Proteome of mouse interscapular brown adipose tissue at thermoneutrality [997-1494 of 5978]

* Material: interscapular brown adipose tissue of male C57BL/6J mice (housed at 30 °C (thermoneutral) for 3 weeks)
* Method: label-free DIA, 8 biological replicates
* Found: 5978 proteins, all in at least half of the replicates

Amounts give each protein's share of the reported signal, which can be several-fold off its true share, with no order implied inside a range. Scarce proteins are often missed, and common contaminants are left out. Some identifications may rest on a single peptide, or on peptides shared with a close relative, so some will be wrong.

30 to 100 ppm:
Abcb8 [Q9CXJ4]; Acad11 [Q80XL6]; Acot11 [Q8VHQ9]; Acot7 [Q91V12]; Acp6 [Q8BP40]; Acss2 [Q9QXG4]; Acss3 [Q14DH7]; Actn1/Actn2 [Q7TPR4]; Actr2 [P61161]; Acy3 [Q91XE4]; Add1 [Q9QYC0]; Adss2 [P46664]; Afg1l [Q3V384]; Afm [O89020]; Agk [Q9ESW4]; Ahcy [P50247]; Ahsa1 [Q8BK64]; Aifm2 [Q8BUE4]; Aip [O08915]; Akap1 [O08715]; Alad [P10518]; Alyref [O08583]; Amacr [O09174]; Anp32e [P97822]; Anxa11 [P97384]; Anxa7 [Q07076]; Ap2m1 [P84091]; Apobec2 [Q9WV35]; Aqp1 [Q02013].
Arhgap1 [Q5FWK3]; Arl3 [Q9WUL7]; Arl6ip5 [Q8R5J9]; Arl8a/Arl8b [Q8VEH3]; Armc1 [Q9D7A8]; Arpc3 [Q9JM76]; Arpc5l [Q9D898]; Arpp19 [P56212]; Arsa [P50428]; Asph [Q8BSY0]; Atp5f1e [P56382]; Atp5if1 [O35143]; Atp5mj [P56379]; Atp5pf [P97450]; Atp6v1a [P50516]; Atp6v1b2 [P62814]; Atp6v1e1 [P50518]; Atp6v1f [Q9D1K2]; Atpaf2 [Q91YY4]; B2m [P01887]; Bcam [Q9R069]; Bcap31 [Q61335]; Blmh [Q8R016]; Blvra [Q9CY64]; Bnip3 [O55003]; Bola1 [Q9D8S9]; Bpnt1 [Q9Z0S1]; Bst2 [Q8R2Q8]; Ca5b [Q9QZA0].
Capg [P24452]; Caprin1 [Q60865]; Cavin3 [Q91VJ2]; Cbln4 [Q8BME9]; Cbr3 [Q8K354]; Cct4 [P80315]; Cct6a [P80317]; Cct7 [P80313]; Cd200 [O54901]; Cd300lg [Q1ERP8]; Cd34 [Q64314]; Cd38 [P56528]; Cd9 [P40240]; Cdh5 [P55284]; Cdo1 [P60334]; Cenpv [Q9CXS4]; Cept1 [Q8BGS7]; Cfl2 [P45591]; Chchd1 [Q9CQA6]; Chchd2 [Q9D1L0]; Chpt1 [Q8C025]; Cisd2 [Q9CQB5]; Ckmt1/Ckmt2 [P30275]; Ckmt2 [Q6P8J7]; Clpx [Q9JHS4]; Cltb [Q6IRU5]; Cmc1 [Q9CPZ8]; Cmpk2 [Q3U5Q7]; Cnbp [P53996].
Coa6 [Q8BGD8]; Col5a1 [O88207]; Col5a2 [Q3U962]; Comt [O88587]; Comtd1 [Q8BIG7]; Copa [Q8CIE6]; Copb1 [Q9JIF7]; Cops2 [P61202]; Cotl1 [Q9CQI6]; Cpn2 [Q9DBB9]; Cpsf6 [Q6NVF9]; Cpt1a/Cpt1b [P97742]; Crk [Q64010]; Csrp1 [P97315]; Cstb [Q62426]; Ctnna1 [P26231]; Ctnnd1 [P30999]; Ctsf [Q9R013]; Ctsz [Q9WUU7]; Czib [Q8BHG2]; Dad1 [P61804]; Dars1 [Q922B2]; Dazap1 [Q9JII5]; Ddah2 [Q99LD8]; Ddost [O54734]; Ddx1 [Q91VR5]; Ddx39a/Ddx39b [Q8VDW0]; Ddx3x [Q62167]; Ddx3y/Ddx3x [Q62095].
Ddx5 [Q61656]; Derl1 [Q99J56]; Dgat1 [Q9Z2A7]; Dhrs7 [Q9CXR1]; Dmac2l [Q9CRA7]; Dmtn [Q9WV69]; Dnaja1 [P63037]; Dpm1 [O70152]; Dr1 [Q91WV0]; Dynll2 [Q9D0M5]; Eea1 [Q8BL66]; Egfr [Q01279]; Eif2s2 [Q99L45]; Eif3a [P23116]; Eif3f [Q9DCH4]; Eif3j1/Eif3j2 [Q3UGC7]; Eif3k [Q9DBZ5]; Eif4b [Q8BGD9]; Eif4g1 [Q6NZJ6]; Eif5 [P59325]; Eif6 [O55135]; Elavl1 [P70372]; Eloc [P83940]; Emd [O08579]; Endog [O08600]; Epb41 [P48193]; Epb41l2 [O70318]; Eprs1 [Q8CGC7]; Erp29 [P57759].
Erp44 [Q9D1Q6]; F2 [P19221]; Fah [P35505]; Fam136a [Q9CR98]; Fam210a [Q8BGY7]; Farsa [Q8C0C7]; Farsb [Q9WUA2]; Fbl [P35550]; Fcgrt [Q61559]; Fdxr [Q61578]; Fech [P22315]; Flnc [Q8VHX6]; Fmc1 [Q9CR13]; Fubp1 [Q91WJ8]; Fxn [O35943]; G3bp2/G3bp1 [P97379]; Gabarapl2/Gabarapl1/Gabarap [P60521]; Gadd45gip1 [Q9CR59]; Gars1 [Q9CZD3]; Gfer [P56213]; Gfm1 [Q8K0D5]; Ghitm [Q91VC9]; Gimap4 [Q99JY3]; Gmfb [Q9CQI3]; Gmpr [Q9DCZ1]; Gna11 [P21278]; Gnaq [P21279]; Gng5 [Q80SZ7]; Got1 [P05201].
Gpt2/Gpt [Q8BGT5]; Grsf1 [Q8C5Q4]; Gstm3 [P19639]; Gstt1 [Q64471]; Gys1 [Q9Z1E4]; H2-K1 [P01901]; H6pd [Q8CFX1]; Hars1/Hars2 [Q61035]; Hbb-y [P02104]; Hccs [P53702]; Hdhd5 [Q91WM2]; Hdlbp [Q8VDJ3]; Hint3 [Q9CPS6]; Hmgb2 [P30681]; Hmgb3 [O54879]; Hnmt [Q91VF2]; Hnrnpa0 [Q9CX86]; Hnrnpc [Q9Z204]; Hnrnpm [Q9D0E1]; Hpcal1 [P62748]; Hspa12a [Q8K0U4]; Iah1 [Q9DB29]; Iffo1 [Q8BXL9]; Il1rap [Q61730]; Impdh1 [P50096]; Iqgap1 [Q9JKF1]; Isg15 [Q64339]; Itga1 [Q3V3R4]; Itga6 [Q61739].
Itga7 [Q61738]; Itih4 [A6X935]; Khsrp [Q3U0V1]; Kpnb1 [P70168]; L2hgdh [Q91YP0]; Lactb2 [Q99KR3]; Lama4 [P97927]; Lamb2 [Q61292]; Lamtor1 [Q9CQ22]; Lamtor5 [Q9D1L9]; Ldb3 [Q9JKS4]; Lgals3 [P16110]; Lin7c [O88952]; Lman1 [Q9D0F3]; Lnpep [Q8C129]; Lrp1 [Q91ZX7]; Lrpap1 [P55302]; Lsm3 [P62311]; Lyrm4 [Q8K215]; Lyrm7 [Q9DA03]; Lzic [Q8K3C3]; M6pr [P24668]; Manf [Q9CXI5]; Map1lc3a/Map1lc3b [Q91VR7]; Map4 [P27546]; Mat2b [Q99LB6]; Mavs [Q8VCF0]; Mgst3 [Q9CPU4]; Mien1 [Q9CQ86].
Mlec [Q6ZQI3]; Mlycd [Q99J39]; Mmab [Q9D273]; Mpst [Q99J99]; Mrpl1 [Q99N96]; Mrpl17 [Q9D8P4]; Mrpl24 [Q9CQ06]; Mrpl28 [Q9D1B9]; Mrpl37 [Q921S7]; Mrpl41 [Q9CQN7]; Mrpl43 [Q99N89]; Mrpl45 [Q9D0Q7]; Mrpl46 [Q9EQI8]; Mrpl49 [Q9CQ40]; Mrpl50 [Q8VDT9]; Mrpl53 [Q9D1H8]; Mrpl58 [Q8R035]; Mrpl9 [Q99N94]; Mrps16 [Q9CPX7]; Mrps22 [Q9CXW2]; Mrps23 [Q8VE22]; Mrps24 [Q9CQV5]; Mrps28 [Q9CY16]; Mrps31 [Q61733]; Mrps33 [Q9D2R8]; Mrps7 [Q80X85]; Mrps9 [Q9D7N3]; Mtarc2 [Q922Q1]; Mthfd1 [Q922D8].
Mtif2 [Q91YJ5]; Mtpn [P62774]; Mtres1 [Q9CQF4]; Mtrfr [Q80VP5]; Mvp [Q9EQK5]; Myh10/Myh9 [Q61879]; Myl2 [P51667]; Mylk [Q6PDN3]; Nap1l1 [P28656]; Nars1 [Q8BP47]; Ndufaf1 [Q9CWX2]; Ndufaf2 [Q59J78]; Ndufaf4 [Q9D1H6]; Ndufaf5 [A2APY7]; Nherf2 [Q9JHL1]; Nit1 [Q8VDK1]; Nmnat3 [Q99JR6]; Nmt2 [O70311]; Nol3 [Q9D1X0]; Nptn [P97300]; Nqo2 [Q9JI75]; Nras/Kras/Hras [P08556]; Nsfl1c [Q9CZ44]; Nudc [O35685]; Nudt7 [Q99P30]; Nutf2 [P61971]; Ola1 [Q9CZ30]; Ostf1 [Q62422]; Oxld1 [Q9CR10].
Oxsr1 [Q6P9R2]; Ig lambda-1 chain V region (P01723); Ig gamma-3 chain C region (P03987); Pa2g4 [P50580]; Pabpc1 [P29341]; Paics [Q9DCL9]; Pak2 [Q8CIN4]; Pakap [O54931]; Pam16 [Q9CQV1]; Pcbp2 [Q61990]; Pcmt1 [P23506]; Pcyox1 [Q9CQF9]; Pdcd6 [P12815]; Pdia4 [P08003]; Pdk1 [Q8BFP9]; Pex19 [Q8VCI5]; Pfdn6 [Q03958]; Pfkp [Q9WUA3]; Phgdh [Q61753]; Phospho1 [Q8R2H9]; Phpt1 [Q9DAK9]; Phyh [O35386]; Pitrm1 [Q8K411]; Plbd2 [Q3TCN2]; Plec [Q9QXS1]; Plg [P20918]; Plin3 [Q9DBG5]; Pls3 [Q99K51]; Plxna4 [Q80UG2].
Pnp [P23492]; Pnpo [Q91XF0]; Podxl [Q9R0M4]; Pon1 [P52430]; Ppid [Q9CR16]; Ppm1a [P49443]; Ppp1ca/Ppp1cb/Ppp1cc [P62137]; Ppp1cb [P62141]; Ppp1r2 [Q9DCL8]; Ppp1r7 [Q3UM45]; Ppp2r5a [Q6PD03]; Ppp3r1 [Q63810]; Prxl2b [Q9DB60]; Psma6 [Q9QUM9]; Psmb6 [Q60692]; Psmc4 [P54775]; Psmc6 [P62334]; Psmd1 [Q3TXS7]; Psmd11 [Q8BG32]; Ptcd3 [Q14C51]; Ptma [P26350]; Ptrh2 [Q8R2Y8]; Pura [P42669]; Purb [O35295]; Pxmp4 [Q9JJW0]; Qki [Q9QYS9]; QNG1 [G3X8U3]; Rab18 [P35293]; Rab21 [P35282].
Rab2a [P53994]; Rad23a/Rad23b [P54726]; Rala/Ralb [P63321]; Rap2c [Q8BU31]; Rbbp4/Rbbp7 [Q60972]; Rbbp9 [O88851]; Rbmxl1/Rbmx [Q91VM5]; Rbp4 [Q00724]; Rbpms [Q9WVB0]; Rcn2 [Q8BP92]; Rexo2 [Q9D8S4]; Rgcc [Q9DBX1]; Rhob/Rhoc/Rhoa [P62746]; Rhot1 [Q8BG51]; Rhot2 [Q8JZN7]; Rida [P52760]; Rnpep [Q8VCT3]; Rpl10 [Q6ZWV3]; Rpl13a [P19253]; Rpl15 [Q9CZM2]; Rpl21 [O09167]; Rpl23 [P62830]; Rpl27 [P61358]; Rpl28 [P41105]; Rpl3 [P27659]; Rpl30 [P62889]; Rpl32 [P62911]; Rpl35a [O55142]; Rpl36 [P47964].
Rpl38 [Q9JJI8]; Rpl5 [P47962]; Rpl8 [P62918]; Rpn2 [Q9DBG6]; Rps15a [P62245]; Rps23 [P62267]; Rps24 [P62849]; Rps26 [P62855]; Rps27/Rps27l [Q6ZWU9]; Rps7 [P62082]; Rras [P10833]; RTRAF [Q9CQE8]; Rttn [Q8R4Y8]; S100a9 [P31725]; S100b [P50114]; Sacm1l [Q9EP69]; Safb/Safb2 [D3YXK2]; Samhd1 [Q60710]; Sar1b [Q9CQC9]; Sarnp [Q9D1J3]; Sars1 [P26638]; Scarb2 [O35114]; Scd1 [P13516]; Scd2/Scd1 [P13011]; Sdhd [Q9CXV1]; Sec61b [Q9CQS8]; Sephs2 [P97364]; Septin11/Septin8 [Q8C1B7]; Septin2 [P42208].
Septin7 [O55131]; Septin9 [Q80UG5]; Serhl [Q9EPB5]; Serpina3m [Q03734]; Serpinf2 [Q61247]; Serping1 [P97290]; Set [Q9EQU5]; Sf3a1 [Q8K4Z5]; Sh3bgrl3 [Q91VW3]; Sh3glb1 [Q9JK48]; Sh3glb2 [Q8R3V5]; Shmt1 [P50431]; Sirt2 [Q8VDQ8]; Slc25a19 [Q9DAM5]; Slc25a35 [Q5SWT3]; Slc25a51 [Q5HZI9]; Slc27a1 [Q60714]; Smim20 [D3Z7Q2]; Snap23 [O09044]; Snrpe [P62305]; Snx2/Snx1 [Q9CWK8]; Snx3 [O70492]; Snx6 [Q6P8X1]; Snx9 [Q91VH2]; Sorbs2 [Q3UTJ2]; Sparc [P07214]; Sptb/Sptbn1 [P15508]; Srm [Q64674]; Srrm2 [Q8BTI8].
Ssbp1 [Q9CYR0]; Steap4 [Q923B6]; Strap [Q9Z1Z2]; Sub1 [P11031]; Syap1 [Q9D5V6]; Syne3 [Q4FZC9]; Synj2bp [Q9D6K5]; Sypl1 [O09117]; Tacc1 [Q6Y685]; Tagln3/Tagln2 [Q9R1Q8]; Tango2 [P54797]; Tardbp [Q921F2]; Tbrg4 [Q91YM4]; Tcp1 [P11983]; Tecr [Q9CY27]; Timm10b [Q9WV96]; Timm17b [Q9Z0V7]; Timm21 [Q8CCM6]; Timm23 [Q9WTQ8]; Timm29 [Q8BGX2]; Timm8b [P62077]; Tmed10 [Q9D1D4]; Tmem126a [Q9D8Y1]; Tmem143 [Q8VD26]; Tmem43 [Q9DBS1]; Tmem94 [Q7TSH8]; Tmod3 [Q9JHJ0]; Tmpo [Q61029]; Tns1 [E9Q0S6].
Tomm40 [Q9QYA2]; Tomm7 [Q9D173]; Tor1aip1 [Q921T2]; Tppp [Q7TQD2]; Tppp3 [Q9CRB6]; Trarg1 [Q8C838]; Trim28 [Q62318]; Tubal3/Tuba8 [Q3UX10]; Tubb4a [Q9D6F9]; Twf2 [Q9Z0P5]; Txnl1 [Q8CDN6]; Txnrd1 [Q9JMH6]; Ubap2l [Q80X50]; Ube2d3/Ube2d2 [P61079]; Ube2i [P63280]; Ube2m [P61082]; Ubl4a [P21126]; Ubqln1 [Q8R317]; Ubxn1 [Q922Y1]; Uchl3 [Q9JKB1]; Uck1 [P52623]; Ufc1 [Q9CR09]; Ufm1 [P61961]; Uqcc2 [Q9CQY6]; Uqcr11 [Q9CPX8]; Vamp3/Vamp2 [P63024]; Vps13c [Q8BX70]; Vps26a [P40336]; Vps4b/Vps4a [P46467].
Vtn [P29788]; Vwa5a [Q99KC8]; Wars1 [P32921]; Xdh [Q00519]; Ywhah [P68510].